# HAPLN1 (Hyaluronan and proteoglycan link protein 1) in Homo sapiens [P10915]

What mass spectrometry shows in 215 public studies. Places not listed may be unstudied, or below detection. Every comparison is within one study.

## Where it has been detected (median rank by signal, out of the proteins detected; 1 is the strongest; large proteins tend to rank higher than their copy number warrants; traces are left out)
  articular chondrocytes: rank 7 of 7200 (1 study)
  cartilage: rank 4 of 620 (1 study)
  cartilage chondrocytes: rank 9 of 3100 (1 study)
  articular cartilage: rank 6 of 630 (3 studies, 2 to 10)
  outer annulus fibrosus: rank 22 of 1500 (1 study)
  NP/inner annulus fibrosus: rank 18 of 990 (1 study)
  inner annulus fibrosus: rank 19 of 970 (1 study)
  articular cartilage middle zone: rank 9 of 110 (1 study)
  articular cartilage deep zone: rank 9 of 99 (1 study)
  nucleus pulposus: rank 21 of 450 (2 studies, 17 to 25)
  articular cartilage superficial zone: rank 16 of 120 (1 study)
  thoracic aorta: rank 120 of 6800 (1 study)
  lentoid bodies: rank 150 of 8700 (1 study)
  annulus fibrosus: rank 21 of 100 (1 study)
  intervertebral disc: rank 60 of 750 (2 studies, 21 to 98)
  aortic valve: rank 150 of 3800 (1 study)
  OV81.2 cells: rank 260 of 7200 (1 study)
  carotid artery: rank 160 of 2200 (1 study)
  CA1 region of hippocampus: rank 280 of 5300 (1 study)
  entorhinal cortex: rank 350 of 4800 (1 study)
  infrarenal aorta: rank 260 of 2300 (1 study)
  perirhinal cortex: rank 400 of 4900 (1 study)
  intervertebral disc (Homo sapiens with Mycobacterium tuberculosis): rank 220 of 1400 (1 study)
  mitral valve: rank 260 of 1900 (2 studies, 87 to 440)
  brain: rank 420 of 4700 (5 studies, 380 to 1300)
  temporal cortex: rank 470 of 4800 (2 studies)
  cerebral cortex: rank 570 of 5500 (5 studies, 220 to 800)
  frontal cortex: rank 500 of 3500 (6 studies, 220 to 1200)
  left ventricle myocardium: rank 460 of 2800 (1 study)
  premotor cortex: rank 560 of 3700 (1 study)
  carotid atherosclerotic plaque: rank 520 of 3000 (2 studies, 480 to 560)
  coronary artery: rank 280 of 880 (1 study)
  midbrain organoids: rank 770 of 6300 (1 study)
  prefrontal cortex: rank 710 of 5100 (2 studies, 460 to 960)
  sensorimotor cortex: rank 560 of 3200 (1 study)
  motor cortex: rank 580 of 3000 (1 study)
  hippocampus: rank 730 of 4100 (4 studies, 340 to 780)
  follicular fluid: rank 360 of 980 (1 study)
  interventricular septum: rank 870 of 5400 (1 study)
  dentate gyrus: rank 820 of 4900 (1 study)
  brainstem: rank 760 of 4000 (1 study)
  iPSC-derived endothelial cells: rank 1000 of 6700 (1 study)
  white matter: rank 620 of 2600 (3 studies, 530 to 1100)
  amniotic fluid: rank 520 of 1700 (2 studies, 220 to 820)
  choroid plexus organoids: rank 1000 of 6300 (1 study)
  parietal cortex: rank 790 of 3700 (1 study)
  chorionic villi: rank 450 of 1100 (2 studies, 250 to 640)
  middle temporal gyrus: rank 760 of 3200 (1 study)
  placenta: rank 560 of 1600 (1 study)
  iPSC-derived cardiomyocytes: rank 1200 of 6500 (3 studies, 1100 to 2200)
  cardiac organoids: rank 1100 of 5100 (2 studies, 610 to 1600)
  olfactory bulb: rank 850 of 3000 (2 studies, 810 to 880)
  occipital cortex: rank 950 of 3800 (1 study)
  SNU-387 cells: rank 1200 of 6300 (2 studies, 85 to 2400)
  meninges: rank 860 of 2800 (2 studies, 200 to 1500)
  iPSC-derived cardiac cells: rank 1400 of 6800 (1 study)
  PEO1 cells: rank 1400 of 6300 (1 study)
  mural thrombus: rank 770 of 1700 (1 study)
  SaOS-2 cells: rank 1400 of 5400 (2 studies, 140 to 2600)
  cerebellum: rank 1200 of 3700 (5 studies, 910 to 1900)
  temporal lobe: rank 1200 of 3800 (1 study)
  amygdala: rank 850 of 1700 (1 study)
  placental villi: rank 1200 of 3200 (1 study)
  coronary artery smooth muscle cells: rank 1400 of 4000 (1 study)
  osteosarcoma cells: rank 2000 of 7100 (1 study)
  cerebellar cortex: rank 910 of 1500 (1 study)
  placental villi (Homo sapiens with Zika virus): rank 1400 of 3200 (1 study)
  honeycomb cyst airway: rank 1500 of 3500 (1 study)
  valve interstitial cells: rank 2200 of 7600 (1 study)
  MCF10A cells: rank 2300 of 8400 (2 studies, 970 to 3600)
  3D bone model: rank 1500 of 3300 (1 study)
  hippocampal graft (Homo sapiens with Mus musculus): rank 2300 of 7600 (1 study)
  heart: rank 1800 of 4300 (2 studies, 980 to 2700)
  dorsolateral prefrontal cortex: rank 1500 of 2800 (1 study)
  skin fibroblasts: rank 2400 of 7300 (2 studies, 1900 to 2900)
  muscle-tendon tissue: rank 1500 of 3000 (1 study)
  high-grade glioma: rank 1900 of 4600 (1 study)
  skeletal muscle: rank 1500 of 2800 (2 studies, 950 to 2100)
  OVCAR-3 cells: rank 2500 of 7300 (1 study)
  UM-UC-3 cells: rank 1600 of 3100 (1 study)
  femoral artery: rank 1800 of 3600 (1 study)
  amnion: rank 1300 of 2100 (1 study)
  cerebral organoids: rank 2300 of 6100 (3 studies, 2200 to 3200)
  left ventricle: rank 2100 of 5000 (3 studies, 1000 to 2900)
  left atrium: rank 2200 of 5300 (1 study)
  esophagus: rank 1800 of 3400 (1 study)
  substantia nigra: rank 2200 of 5000 (2 studies, 1400 to 2900)
  kidney organoids: rank 1800 of 3500 (1 study)
  NCI-H660 cells: rank 3000 of 9500 (1 study)
  right atrial appendage: rank 1900 of 3900 (1 study)
  teratoma: rank 1900 of 3400 (1 study)
  medulla oblongata: rank 1800 of 2900 (1 study)
  dermal fibroblasts: rank 2500 of 5700 (2 studies, 1600 to 3300)
  colon: rank 2200 of 4400 (3 studies, 2200 to 3600)
  lung microvascular endothelial cells: rank 2300 of 4600 (1 study)
  Purkinje cells: rank 2000 of 3400 (1 study)
  A2780 cells: rank 2400 of 4900 (1 study)
  sonicate fluid: rank 1800 of 2700 (1 study)
  endometrium: rank 2200 of 4000 (1 study)
  dental pulp stem cells: rank 2300 of 4400 (1 study)
  U2OS cells: rank 3000 of 7400 (9 studies, middle half 1900 to 3400)
  A375 cells: rank 3100 of 8000 (5 studies, 1500 to 4800)
  myocardium: rank 2700 of 6000 (1 study)
  colon mucosa: rank 2500 of 4900 (1 study)
  skull: rank 2100 of 3300 (1 study)
  lung: rank 3900 of 9800 (2 studies, 3700 to 4100)
  iPSC-derived astrocytes: rank 3300 of 6800 (2 studies, 2800 to 3800)
  giant cell tumor of bone cells: rank 3400 of 7000 (1 study)
  ERα-CALUX cells: rank 2800 of 4700 (1 study)
  embryonic stem cells: rank 4100 of 9000 (1 study)
  vertebra: rank 3300 of 5700 (1 study)
  right atrium: rank 3200 of 5300 (1 study)
  trophectoderm-like cells: rank 4100 of 8600 (1 study)
  prostate cancer cells: rank 3000 of 4500 (2 studies, 1000 to 4900)
  induced pluripotent stem cells: rank 4200 of 8500 (2 studies, 3500 to 4800)
  bone marrow mesenchymal stromal cells: rank 3500 of 5800 (1 study)
  iPSC-derived myoblasts: rank 3700 of 5700 (1 study)
  osteoblasts: rank 4200 of 7100 (1 study)
  bone marrow mesenchymal stem cells: rank 4200 of 7100 (1 study)
  embryoid bodies: rank 4300 of 7200 (1 study)
  transplanted colon organoids: rank 4300 of 6700 (1 study)
  pancreatic neuroendocrine neoplasm: rank 4500 of 7000 (1 study)
  HCT116 cells: rank 5200 of 9000 (1 study)
  mesenchymal stem cells: rank 4900 of 7500 (1 study)
  colorectal tumor: rank 5800 of 10000 (1 study)

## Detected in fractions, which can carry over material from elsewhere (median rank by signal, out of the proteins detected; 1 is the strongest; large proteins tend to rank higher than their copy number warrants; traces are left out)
  ASC52telo cells, extracellular vesicles: rank 22 of 3700 (1 study)
  cingulate gyrus, sarkosyl-insoluble fraction: rank 14 of 1100 (1 study)
  prefrontal cortex, small extracellular vesicles: rank 10 of 510 (1 study)
  UM-UC-3 cells, extracellular matrix: rank 13 of 650 (1 study)
  aorta, anion exchange late peak: rank 39 of 1200 (1 study)
  aorta, whole extract: rank 44 of 1200 (1 study)
  bone marrow mesenchymal stromal cells, culture medium: rank 43 of 1100 (2 studies, 17 to 69)
  aorta, heparin cation exchange peak: rank 57 of 1900 (1 study)
  glioma cells, extracellular vesicles: rank 44 of 980 (1 study)
  osteochondral explant culture medium, culture medium: rank 32 of 450 (1 study)
  aorta, anion exchange early peak: rank 52 of 1200 (1 study)
  amniotic fluid, extracellular vesicles: rank 67 of 1900 (1 study)
  cardiac progenitor cells, extracellular vesicles: rank 48 of 960 (2 studies, 44 to 51)
  iPSC-derived cardiomyocytes, culture medium: rank 61 of 1500 (1 study)
  Brodmann area 39 cortex, sarkosyl-insoluble fraction: rank 60 of 1200 (1 study)
  mesenchymal stromal cells, extracellular vesicles: rank 100 of 2200 (1 study)
  articular cartilage explants, culture medium: rank 52 of 460 (1 study)
  aortic valve, core matrisome extract: rank 74 of 740 (1 study)
  bone marrow mesenchymal stem cells, culture medium: rank 76 of 760 (2 studies, 18 to 140)
  breast fibroblasts, extracellular vesicles: rank 97 of 1100 (1 study)
  dental pulp stem cells, culture medium: rank 190 of 2300 (1 study)
  blood vessel organoids, secretome: rank 90 of 510 (1 study)
  angular gyrus, sarkosyl-insoluble fraction: rank 400 of 7500 (1 study)
  adipose-derived mesenchymal stromal cells, culture medium: rank 180 of 880 (1 study)
  prostate cancer cells, culture medium: rank 180 of 830 (1 study)
  cerebral cortex, synaptoneurosomes: rank 470 of 5400 (1 study)
  prefrontal cortex, large extracellular vesicles: rank 210 of 1100 (1 study)
  carotid atherosclerotic plaque, extracellular vesicles: rank 210 of 1100 (1 study)
  PC-3 cells, extracellular vesicles: rank 300 of 2100 (2 studies, 180 to 420)
  iPSC-derived cardiac fibroblast matrix, decellularized extracellular matrix: rank 530 of 5700 (1 study)
  placenta, extracellular matrix: rank 260 of 1100 (1 study)
  white matter, extracellular vesicles: rank 490 of 3500 (1 study)
  3D bone model, culture medium: rank 400 of 2300 (1 study)
  JEG-3 cells, extracellular vesicles: rank 350 of 1600 (1 study)
  PANC-1 cells, extracellular vesicles: rank 450 of 2500 (1 study)
  Man-13 embryonic stem cells, culture medium: rank 430 of 2300 (1 study)
  angular gyrus, Sarkosyl-soluble fraction: rank 590 of 4000 (1 study)
  brain microvascular endothelial cells, extracellular vesicles: rank 360 of 1500 (1 study)
  hippocampus, lysis buffer extract: rank 640 of 4300 (1 study)
  frontal cortex, aggregate-depleted supernatant: rank 390 of 1500 (1 study)
  brain microvascular endothelial cells, extracellular vesicles (Homo sapiens with Escherichia coli): rank 350 of 1200 (1 study)
  brain, sarkosyl-insoluble fraction: rank 600 of 2500 (1 study)
  hippocampus, RIPA buffer extract: rank 870 of 4200 (1 study)
  kidney organoids, cellular fraction: rank 1200 of 4100 (1 study)
  U2OS cells, chromatin: rank 1300 of 4400 (2 studies, 900 to 1700)

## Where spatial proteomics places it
  cytosol (UniProt gives secreted and extracellular space): SGBS adipocytes, SGBS preadipocytes
  plasma membrane: U2OS cells

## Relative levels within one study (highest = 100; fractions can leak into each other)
  embryoid bodies 100, foreskin fibroblasts 28, embryonic stem cells 19
  embryoid bodies 100, foreskin fibroblasts 21, embryonic stem cells 17
  SK-N-AS cells 100, HEK293T cells 54, CAL-33 cells 36, Jurkat cells 18
  U2OS cells 100, RPE1 cells 4, HEK293T cells 4, HCT116 cells 2
  HuH-1 cells 100, SNU-387 cells 94, Hep3B cells 58, HepG2 cells 50, down to HLE cells 13
  U2OS cells 100, LNCaP cells 15, MCF7 cells 10, HepG2 cells 5, down to HEK293 cells 2
  HuH-1 cells 100, SNU-387 cells 92, Hep3B cells 58, HepG2 cells 50, down to HLE cells 13

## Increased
  A922500 (DGAT1 inhibitor, 72 h) vs untreated — human A375 melanoma cells — 1.9x (n=3)
  BRAF inhibitor-resistant vs sensitive A375 cells — human A375 melanoma cells — 9.8x (n=3)
  cortical organoids (BrainPhys medium) vs undifferentiated iPSCs — 10-week cortical organoids differentiated from human induced pluripotent stem cells vs human induced pluripotent stem cells (UCLiOO017-A-1 line) — quantified only in BrainPhys organoid (n=3)
  embryoid bodies vs iPSCs — embryoid bodies differentiated from human hi12 iPSCs vs human hi12 induced pluripotent stem cells — 1.9x (n=3)
  embryoid body differentiation vs undifferentiated stem cells — embryoid bodies differentiated from human H9 embryonic stem cells vs human H9 embryonic stem cells — 5.1x (n=3)
  embryoid body differentiation vs undifferentiated stem cells — embryoid bodies differentiated from human HS980 embryonic stem cells vs human HS980 embryonic stem cells — 5.7x (n=3)
  Alzheimer's disease (Braak 4-6) vs non-demented controls (Braak 0-3) — frontal cortex tissue homogenates from human donors — 1.7x (n=30)
  non-peripartum cardiomyopathy vs healthy donors — left ventricular myocardium of adult women — 3.2x (n=4)
  differentiation time point 10 vs time point 1 — human iPSC-derived NGN2-induced glutamatergic neurons — 16x (n=2)
  day 10 of neuronal differentiation vs undifferentiated iPSCs — human KOLF2.1J iPSCs differentiated into neurons in culture — quantified only in day 10 (n=5)
  day 14 of neuronal differentiation vs undifferentiated iPSCs — human KOLF2.1J iPSCs differentiated into neurons in culture — quantified only in day 14 (n=5)
  pitavastatin (24 h) vs DMSO, in BRAF-inhibitor resistant cells — human K029A melanoma cells — 3.1x (n=3)
  chronic BRAF-inhibitor resistant vs parental, both DMSO-treated — human K029A melanoma cells — 3.6x (n=3)
  aortic valve stenosis vs mitral valve regurgitation — left ventricular myocardial tissue of human adults — 7.1x (n=17)
  TGF-β1 vs untreated — conditioned medium of human LX-2 hepatic stellate cell line — 2x (n=4)
  IL-1β priming vs unprimed — conditioned medium of placenta-derived mesenchymal stromal cells from human donors — 1.9x (n=3)
  10 µM TCBPA vs DMSO (4 days) — in vitro differentiated human SGBS adipocytes — 1.9x (n=4)
  10 µM TBBPA vs DMSO (8 days) — in vitro differentiated human SGBS adipocytes — 3.5x (n=4)
  10 µM TCBPA vs DMSO (8 days) — in vitro differentiated human SGBS adipocytes — 2.9x (n=4)
  day 120 vs day 90 — intact dorsal forebrain-enriched telencephalic organoids grown from human H9 embryonic stem cells — 1.9x (n=3)

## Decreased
  riboflavin-deficient vs 1 µM riboflavin medium, 144 h — human A375 melanoma cells — 2.1x (n=5)
  HSL siRNA knockdown vs control GFP siRNA — conditioned medium of human adipocytes differentiated in culture from adipose-derived stem cells — 6.4x (n=8)
  about 26 weeks vs about 20 weeks of gestation — albumin-depleted amniotic fluid from pregnant women — 2.8x (n=7)
  about 31-33 weeks vs about 20 weeks of gestation — albumin-depleted amniotic fluid from pregnant women — 6.7x (n=7)
  about 31-33 weeks vs about 26 weeks of gestation — albumin-depleted amniotic fluid from pregnant women — 2x (n=7)
  severe calcific aortic stenosis vs non-stenotic controls — aortic valve tissue from human patients — 1.8x (n=9)
  osteogenic induction for 14 days vs growth medium (day 0), control shRNA cells — human ASC/TERT1 adipose-derived mesenchymal stem cells carrying a control shRNA vector — 3.1x (n=3)
  CHIR99021 vs untreated — concentrated conditioned medium of human bone marrow-derived multipotent stromal cells cultured in serum-free medium — 1.6x (n=4)
  CHIR99021 plus IFN-gamma vs untreated — concentrated conditioned medium of human bone marrow-derived multipotent stromal cells cultured in serum-free medium — 1.6x (n=4)
  directed maturation protocol vs serum-free protocol — human pluripotent stem cell-derived cardiac organoids — 2.1x (n=4)
  high-grade (degraded) vs low-grade (intact) cartilage from the same patients — chondrocytes freshly isolated from knee cartilage of people with osteoarthritis — 1.9x (n=68)
  colorectal cancer tumor vs adjacent normal tissue — colon tissue from colorectal cancer patients — 1.9x (n=45)
  Torin plus CK2 inhibitor vs Torin alone — cultured human cells (FamB set) — 2.4x (n=4)
  ADAM15 siRNA knockdown vs non-targeting control siRNA — serum-free conditioned medium of human HTB94 chondrosarcoma cells — 2.9x (n=3)
  iPSC 201B7 vs parental dermal fibroblasts — human induced pluripotent stem cells 201B7 vs human dermal fibroblasts HDF1388 in culture — quantified only in Fibroblasts (n=3)
  aneurysm tissue without thrombus vs control aorta — infrarenal abdominal aorta tissue from human adults — 21x (n=5)
  pitavastatin plus GGPP vs pitavastatin alone, in BRAF-inhibitor resistant cells — human K029A melanoma cells — 2.9x (n=3)
  5 uM brequinar (7 days) vs DMSO — human PaTu-8902 pancreatic cancer cells — 1.3x (n=3)
  leiomyosarcoma vs undifferentiated pleomorphic sarcoma — formalin-fixed paraffin-embedded soft tissue sarcoma tumours from patients — 1.6x (n=10)
  synovial sarcoma vs undifferentiated pleomorphic sarcoma — formalin-fixed paraffin-embedded soft tissue sarcoma tumours from patients — 1.7x (n=8)
  periprosthetic joint infection vs non-infectious arthroplasty failure — sonicate fluid from arthroplasty components removed at revision surgery from people — 3.2x (n=24)
  BAP1 overexpression vs control — trophoblast organoids derived from human trophoblast stem cells — 3.5x (n=3)
  CPSF6 knockdown vs non-silencing control, both at 37 °C — human U-2 OS osteosarcoma cells — 4.8x (n=4)
  CPSF6 knockdown vs non-silencing control, both at 32 °C — human U-2 OS osteosarcoma cells — 4x (n=4)
  CPSF6 knockdown vs non-silencing control, both at 39 °C — human U-2 OS osteosarcoma cells — 4.8x (n=4)
  32 °C vs 37 °C in non-silencing control cells — human U-2 OS osteosarcoma cells — 2.2x (n=4)
  32 °C vs 37 °C in CPSF6 knockdown cells — human U-2 OS osteosarcoma cells — 1.8x (n=4)
  H2O2 (20 min) vs untreated — chromatin fraction of human U2OS cells — 1.8x (n=4)
  TBXT-inhibiting DARPin D4 vs control DARPin E3_5, both with IGFBP3 knockout — human UM-Chor1 chordoma cells expressing Cas9 — quantified only in IGFBP3 KO (n=3)

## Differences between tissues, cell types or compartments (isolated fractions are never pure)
  EV-rich SEC fraction vs bulk protein SEC fraction — Homo sapiens ascites — 89x higher (n=12)
  density fraction 7 (mitochondria-enriched EVs) vs fraction 4 (endo-lysosomal-enriched EVs) — extracellular vesicles isolated by density gradient from postmortem brain tissue of individuals with Alzheimer's disease — 2x higher (n=8)
  density fraction 8 vs fraction 1 — extracellular vesicles isolated by density gradient from postmortem brain tissue of individuals with Alzheimer's disease — 5.3x higher (n=5)
  P1 subpopulation vs unfractionated bulk sEVs — Homo sapiens cardiac progenitor cells extracellular vesicles — 2.1x higher (n=4)
  P2 subpopulation vs unfractionated bulk sEVs — Homo sapiens cardiac progenitor cells extracellular vesicles — 1.7x higher (n=4)
  P3 subpopulation vs unfractionated bulk sEVs — Homo sapiens cardiac progenitor cells extracellular vesicles — 2.8x lower (n=4)
  P3 vs P2 subpopulation — small extracellular vesicles from human cardiac progenitor cell cultures, SEC-separated — 5.3x lower (n=4)
  isolated cerebral vessels vs bulk cortical tissue — cortical brain tissue of healthy adult humans — 9.9x lower (n=4)
  foreskin fibroblasts vs H9 embryonic stem cells — Homo sapiens — 1.4x higher (n=3)
  HepG2 cells vs PH5CH hepatocytes — Homo sapiens — 1.8x higher (n=3)
  large EVs vs small EVs, both from non-demented controls — Homo sapiens prefrontal cortex — 40x lower (n=3, technical repeats)
  subacromial bursa vs supraspinatus tendon — Homo sapiens — 4.3x lower (n=7)